== PAK1IP1 PAK1 interacting protein 1 in Sus scrofa ==

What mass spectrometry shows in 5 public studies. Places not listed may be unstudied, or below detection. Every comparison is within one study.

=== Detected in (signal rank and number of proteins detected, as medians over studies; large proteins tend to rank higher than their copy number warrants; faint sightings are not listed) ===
  anterior pituitary cells — #3300 of 6400 (1 study)
  pancreas — #3600 of 6500 (2 studies, 2800 to 4400)
  liver — #3800 of 5600 (1 study)
  pancreatic ductal organoids — #4900 of 8300 (1 study)